**Homo sapiens HTATIP2 – Protein HTATIP2 (entries 1 to 222 of 668)**

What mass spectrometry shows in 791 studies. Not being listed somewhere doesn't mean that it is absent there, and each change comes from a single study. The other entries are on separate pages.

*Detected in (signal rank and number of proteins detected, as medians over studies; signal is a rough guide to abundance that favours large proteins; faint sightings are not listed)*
SW1463 cells | #460 of 8600 (1 study)
SK-MEL-28 cells | #550 of 11000 (1 study)
NUGC-4 cells | #290 of 2300 (1 study)
jejunal enterocytes | #580 of 6200 (1 study)
Huh7 cells (Homo sapiens with SARS coronavirus) | #610 of 6500 (1 study)
liver spheroids | #480 of 3700 (2 studies, 450 to 510)
KM12L4a cells | #630 of 5600 (1 study)
Huh7 cells (Homo sapiens with MERS coronavirus) | #720 of 6900 (1 study)
HCCLM3 cells | #700 of 5800 (1 study)
Calu-3 cells | #830 of 7400 (2 studies, 540 to 1100)
colon goblet cells | #840 of 6800 (1 study)
induced hepatocytes | #790 of 5900 (1 study)
NUGC cells | #510 of 2200 (1 study)
liver metastasis | #900 of 7000 (1 study)
HaCaT cells (Homo sapiens with Human alphaherpesvirus 1) | #820 of 5800 (1 study)
ileum | #650 of 3500 (1 study)
Huh7 cells (Homo sapiens with Severe acute respiratory syndrome coronavirus 2) | #950 of 7600 (1 study)
RERF-LC-KJ cells | #640 of 3300 (1 study)
SU.86.86 cells | #1000 of 7900 (1 study)
Huh1 cells | #880 of 5900 (2 studies, 460 to 1300)
pericytes (Homo sapiens with Human immunodeficiency virus 1 with Severe acute respiratory syndrome coronavirus 2) | #950 of 6500 (1 study)
SCC-25 cells | #680 of 3300 (1 study)
pericytes | #960 of 6500 (1 study)
HSC-6 cells | #680 of 3200 (1 study)
LM3 cells | #870 of 5300 (1 study)
skin-derived mast cells | #780 of 4100 (1 study)
LS1034 cells | #1100 of 7900 (1 study)
bronchoalveolar lavage fluid | #840 of 4600 (1 study)
BT-20 cells | #970 of 6000 (2 studies, 910 to 1000)
A431 cells | #1100 of 7900 (3 studies, 790 to 1600)
A549 cells (Homo sapiens with Influenza A virus) | #1100 of 7100 (4 studies, 980 to 1200)
placenta barrier model | #1100 of 7000 (1 study)
pericytes (Homo sapiens with Severe acute respiratory syndrome coronavirus 2) | #1000 of 6500 (1 study)
Caco-2 cells (Homo sapiens with Severe acute respiratory syndrome coronavirus 2) | #930 of 5100 (4 studies, 700 to 1300)
gastric tumor tissue | #510 of 1500 (1 study)
A549 cells | #1100 of 6200 (30 studies, middle half 880 to 1400)
Huh7 cells | #1100 of 7300 (10 studies, middle half 810 to 2400)
jejunal mucosa | #1100 of 6400 (1 study)
SNU-387 cells | #1100 of 6300 (2 studies, 1000 to 1200)
HepaRG cells | #660 of 2200 (3 studies, 550 to 710)
Calu-3 cells (Homo sapiens with Severe acute respiratory syndrome coronavirus 2) | #1200 of 7400 (4 studies, 620 to 1500)
A549 cells (Homo sapiens with Simian adenovirus Y25 with Severe acute respiratory syndrome coronavirus 2) | #1100 of 6400 (1 study)
HT-29 cells | #1200 of 7100 (6 studies, 610 to 3200)
SCaBER cells | #1000 of 5400 (1 study)
A549 cells (Homo sapiens with Influenza B virus) | #1000 of 5300 (1 study)
bile duct | #980 of 4600 (1 study)
A549-hACE2 cells | #1200 of 6700 (1 study)
proximal tubular epithelial cells | #1200 of 6400 (1 study)
A549-hACE2 cells (Homo sapiens with Severe acute respiratory syndrome coronavirus 2) | #1200 of 6700 (1 study)
colorectal adenoma | #1100 of 5200 (2 studies, 900 to 1300)
MFM223 and MDA-MB-231 cells | #1300 of 6900 (1 study)
pleura | #1100 of 5500 (1 study)
SNU-423 cells | #1200 of 6600 (1 study)
OE33 cells | #1000 of 4600 (2 studies, 1000 to 1100)
umbilical vein endothelial cells | #1200 of 6200 (2 studies, 1100 to 1400)
HaCaT cells | #1100 of 4900 (6 studies, 510 to 1900)
Caco-2 cells | #1100 of 4900 (6 studies, 480 to 2000)
EA.hy926 cells | #1400 of 7900 (2 studies, 930 to 1800)
A549-ACE2 cells (Homo sapiens with Severe acute respiratory syndrome coronavirus 2) | #1200 of 5700 (3 studies, 940 to 3400)
HPAF-II cells | #980 of 3800 (2 studies, 860 to 1100)
skin organoid epidermis | #1300 of 7100 (1 study)
H1944 cells | #820 of 2700 (1 study)
mature monocyte-derived dendritic cells | #980 of 3800 (1 study)
OE19 cells | #910 of 3200 (1 study)
A549-ACE2 cells (Homo sapiens with Severe acute respiratory syndrome-related coronavirus) | #1200 of 5700 (1 study)
tumor-associated macrophages | #1100 of 4700 (2 studies, 420 to 1800)
fibroblasts (Homo sapiens with human cytomegalovirus) | #1300 of 6600 (1 study)
SW480 cells | #1300 of 6700 (8 studies, middle half 1000 to 2200)
U1 cells (Homo sapiens with Human immunodeficiency virus 1) | #1300 of 6400 (1 study)
A549-ACE2 cells | #1200 of 5700 (3 studies, 840 to 3400)
WM239A cells | #1400 of 7200 (1 study)
RMG-1 cells | #820 of 2500 (1 study)
primary hepatocytes | #1200 of 5400 (2 studies, 1100 to 1300)
monocyte-derived mature dendritic cells (Homo sapiens with Human alphaherpesvirus 2) | #1000 of 3900 (1 study)
HFFF2 cells (Homo sapiens with Human betaherpesvirus 5) | #1400 of 6800 (1 study)
rectal cancer | #1000 of 4000 (1 study)
MCF7 and T47D cells | #1400 of 7400 (1 study)
DU145 cells | #1300 of 6200 (2 studies, 1200 to 1400)
mature monocyte-derived dendritic cells (Homo sapiens with human herpesvirus 2) | #1000 of 3800 (1 study)
valve interstitial cells | #1500 of 7600 (1 study)
mature monocyte-derived dendritic cells (Homo sapiens with human herpesvirus 1) | #1000 of 3800 (1 study)
monocyte-derived mature dendritic cells | #1100 of 3900 (1 study)
gastric cancer cell lines | #1500 of 7500 (1 study)
cervical squamous cell carcinoma cells | #1400 of 6300 (1 study)
intrahepatic cholangiocarcinoma cell lines | #920 of 2700 (1 study)
H1792 cells | #960 of 2900 (1 study)
monocyte-derived mature dendritic cells (Homo sapiens with Human alphaherpesvirus 1) | #1100 of 3900 (1 study)
adrenal gland | #1400 of 6300 (3 studies, 830 to 4200)
CaOV3 cells | #1300 of 5000 (1 study)
duodenum | #690 of 1500 (1 study)
organotypic epidermis | #1500 of 6700 (1 study)
colorectal cancer organoids | #1400 of 6300 (2 studies, 1100 to 1700)
A549 cells (Homo sapiens with Human adenovirus C serotype 5) | #1400 of 5600 (1 study)
intestinal organoid monolayers (Homo sapiens with microbial community) | #1400 of 6300 (1 study)
liver | #1200 of 4700 (20 studies, middle half 1100 to 1500)
K029A cells | #1500 of 6600 (1 study)
pancreatic neuroendocrine neoplasm | #1500 of 7000 (1 study)
HCC1937 cells | #1200 of 4100 (1 study)
Huh-7 Lunet cells | #960 of 2700 (1 study)
LS180 cells | #1900 of 11000 (1 study)
H460 cells | #1300 of 4800 (2 studies, 1100 to 1400)
monocyte-derived macrophages | #1400 of 5700 (7 studies, 1100 to 1800)
colon organoids | #1300 of 4800 (2 studies, 470 to 2100)
liver sinusoidal endothelial cells | #1600 of 6800 (1 study)
A-498 cells | #1400 of 5300 (2 studies, 1300 to 1500)
Capan-2 cells | #1300 of 4900 (1 study)
hepatocyte spheroids | #1100 of 3200 (3 studies, 1000 to 1100)
Hep3B2.1-7 cells | #1600 of 6600 (1 study)
PEO1 cells | #1500 of 6300 (1 study)
H4 neuroglioma cells | #1200 of 3500 (1 study)
blood neutrophils | #1200 of 3800 (9 studies, middle half 1100 to 1300)
limbal epithelial stem cells | #1300 of 4100 (1 study)
A549 cells (Homo sapiens with Severe acute respiratory syndrome coronavirus 2) | #1300 of 4100 (4 studies, 940 to 1400)
pancreatic tumor | #1800 of 8200 (2 studies, 1800 to 1900)
esophagus | #1500 of 5800 (3 studies, 1500 to 1900)
KM12SM cells | #1700 of 6700 (1 study)
macrophages | #1200 of 3600 (2 studies, 1200 to 1300)
BLM cells | #1800 of 7700 (1 study)
MD55A3 cells | #1800 of 7700 (1 study)
renal proximal tubular epithelial cells | #1800 of 7500 (1 study)
NCI-H1568 cells | #1700 of 7200 (1 study)
ovarian clear cell carcinoma cells | #1600 of 6100 (1 study)
patient-derived tumoroids | #1700 of 6600 (1 study)
QH cells | #1200 of 3500 (1 study)
subcutaneous adipose tissue | #1400 of 4800 (2 studies, 1200 to 1700)
T24 cells | #1600 of 5700 (3 studies, 1300 to 2600)
renal proximal tubular epithelial cells (Homo sapiens with BK polyomavirus) | #1800 of 7500 (1 study)
colorectal tumor | #1300 of 4000 (5 studies, 1100 to 1800)
pancreatic tumor epithelium | #1200 of 3200 (1 study)
hepatocytes | #1300 of 3500 (7 studies, 820 to 1700)
PSN1 cells | #2000 of 8900 (1 study)
MCF-7 cells | #1600 of 5200 (26 studies, middle half 1200 to 2000)
SaOS-2 cells | #1800 of 7000 (1 study)
circulating osteoprogenitor cells | #1200 of 2900 (1 study)
Panc-1 cells | #1700 of 6200 (6 studies, 1100 to 2800)
transplanted colon organoids | #1500 of 4700 (1 study)
NCI-H292 cells | #1000 of 2000 (1 study)
N/TERT-1 keratinocytes | #1800 of 6900 (1 study)
SF188 cells | #1200 of 2800 (1 study)
low-grade serous ovarian carcinoma cell lines | #1700 of 5500 (1 study)
cancer cell lines | #1800 of 6600 (1 study)
NCI-H660 cells | #2200 of 9500 (1 study)
luminal progenitor cells | #1700 of 5800 (1 study)
sperm | #1500 of 4500 (6 studies, 840 to 1900)
colon | #1500 of 4400 (6 studies, 1000 to 1600)
DLD-1 cells | #1500 of 4200 (8 studies, middle half 1500 to 1600)
NCI-H2030 cells | #1600 of 5000 (1 study)
HPAC cells | #1800 of 6100 (1 study)
H1975 cells | #1300 of 3000 (1 study)
T47D cells | #1700 of 5200 (6 studies, 950 to 2400)
colon mucosa | #1400 of 3700 (4 studies, 1200 to 1600)
cultured cancer cells | #2100 of 8300 (1 study)
MIA PaCa-2 cells | #1800 of 6100 (9 studies, middle half 1400 to 2200)
liver microtissues | #850 of 1300 (1 study)
AsPC-1 cells | #1500 of 4000 (3 studies, 1400 to 1900)
OCI cells | #1300 of 2900 (1 study)
NCI-H1975 cells | #1800 of 5500 (2 studies, 1700 to 1800)
hepatocyte-like cells | #1400 of 3300 (1 study)
monocytes (Homo sapiens with Zika virus) | #1300 of 2800 (1 study)
microglia | #2000 of 7200 (1 study)
OECM-1 cells | #1900 of 6700 (1 study)
fibroblasts (Homo sapiens with Human betaherpesvirus 5) | #2000 of 6900 (1 study)
kidney tubular epithelial cells | #2300 of 9200 (1 study)
embryonic stem cells | #2000 of 7200 (5 studies, 1700 to 2500)
SQ20B cells | #1400 of 3200 (1 study)
U2OS cells | #2000 of 6400 (15 studies, middle half 1600 to 2400)
stem cell-derived cerebral organoids | #1800 of 5600 (1 study)
hepatic stellate cells | #2000 of 6400 (1 study)
EBC-1 cells | #1700 of 5000 (2 studies, 1700 to 1800)
gingival crevicular fluid (Homo sapiens with microbial community) | #1200 of 2500 (1 study)
NCI-H838 cells | #1400 of 3100 (1 study)
neutrophils | #1400 of 3100 (4 studies, 1200 to 1600)
MDA-MB-468 cells | #1800 of 5600 (5 studies, 1700 to 2400)
HCT-15 cells | #1900 of 5900 (2 studies, 420 to 3400)
MDA-MB-415 cells | #1600 of 4000 (1 study)
craniopharyngioma | #1800 of 5300 (1 study)
lung | #2100 of 7300 (4 studies, 1400 to 2300)
ABC-1 cells | #1400 of 3300 (1 study)
SCC61 cells | #1400 of 3300 (1 study)
Ishikawa cells | #1800 of 5400 (2 studies, 1500 to 2100)
monocytes | #1300 of 2800 (3 studies, 1200 to 2300)
peripheral blood mononuclear cells | #2000 of 6100 (4 studies, 1500 to 3000)
urothelial cells (Homo sapiens with BK polyomavirus) | #2200 of 7500 (1 study)
urothelial cells | #2200 of 7500 (1 study)
K562 cells | #1900 of 5900 (21 studies, middle half 1400 to 2600)
Caki-2 cells | #1400 of 3300 (1 study)
SNU-C5 cells (Homo sapiens with Escherichia coli) | #2400 of 9100 (1 study)
UM-UC-3 cells | #1800 of 5200 (1 study)
CD4+ T cells | #2200 of 7700 (2 studies, 1700 to 2800)
epidermis of skin equivalent | #1500 of 3700 (1 study)
trophoblast stem cells | #1800 of 5200 (2 studies, 1600 to 2100)
platelets | #1500 of 3500 (4 studies, 1200 to 2100)
bladder cancer cell lines | #1800 of 4900 (1 study)
pheochromocytoma cells | #1500 of 3600 (1 study)
MCF10A cells | #2000 of 6300 (7 studies, 1400 to 3300)
fibroblasts (Homo sapiens with Murine respirovirus) | #2200 of 7300 (1 study)
1BR3-hTERT cells | #2200 of 7400 (1 study)
placenta | #1300 of 2500 (1 study)
occipital artery | #1700 of 4200 (1 study)
SW620 cells | #2100 of 6500 (5 studies, 1600 to 2400)
mammary epithelial and breast cancer cell lines | #1700 of 4300 (1 study)
NIH:OVCAR-3 cells | #1800 of 4900 (1 study)
THP-1 macrophages | #1800 of 4900 (7 studies, 1500 to 3000)
QBI-293 cells | #2200 of 7000 (1 study)
synovial membrane | #2200 of 7000 (1 study)
SNU-C5 cells | #2400 of 8000 (1 study)
293T cells (Homo sapiens with Severe acute respiratory syndrome coronavirus 2) | #2300 of 7600 (1 study)
head and neck squamous cell carcinoma tumor | #2600 of 9200 (1 study)
SEM cells | #2400 of 8100 (1 study)
intermediate monocytes | #1700 of 4100 (1 study)
skin | #1800 of 4700 (5 studies, 610 to 2000)
temporal artery | #1800 of 4200 (1 study)
CD8+ T cells | #1500 of 2900 (1 study)
blood | #1600 of 3400 (1 study)
pancreatic β-like cell spheroids | #1300 of 2400 (1 study)
UMRC-2 cells | #1300 of 2400 (1 study)
KM12C cells | #2200 of 6800 (1 study)
293T cells | #2400 of 7600 (1 study)
Merkel cell carcinoma xenograft tumor (Homo sapiens with Mus musculus) | #2800 of 11000 (1 study)
OPM-2 cells | #2500 of 8100 (1 study)
kidney tubulointerstitium | #2300 of 6800 (1 study)
iPSC-derived microglia | #2200 of 6500 (3 studies, 130 to 2600)